== syp-4 (Synaptonemal complex protein 4), Caenorhabditis elegans ==

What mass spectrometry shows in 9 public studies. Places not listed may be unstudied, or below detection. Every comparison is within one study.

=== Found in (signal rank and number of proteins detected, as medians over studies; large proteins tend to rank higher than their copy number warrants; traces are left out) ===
* gonad — #1100 of 2500 (1 study)
* young adult — #2100 of 5400 (1 study)
* whole organism — #2100 of 4800 (2 studies, 1800 to 2300)
* whole body — #2700 of 5700 (2 studies, 2400 to 2900)
* whole animal — #2800 of 5500 (2 studies, 2600 to 3100)

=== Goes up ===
* daf-2(e1370) vs wild type, both at day 15 of adulthood, in whole adult C. elegans worms: 1.7× (n=4)
* cisplatin (300 ug/ml, 6 h) vs untreated, in 1-day-old adult Caenorhabditis elegans wild-type worms: 1.6× (n=4)

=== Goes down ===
* metformin (100 mM) vs untreated, in wild-type worms, in whole wild-type Caenorhabditis elegans worms grown on E. coli: 1.7× (n=3)

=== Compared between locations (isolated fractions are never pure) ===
* gonad vs intestine, tissue pooled from five worms, in Caenorhabditis elegans: quantified only in gonad, 5 worms (n=4)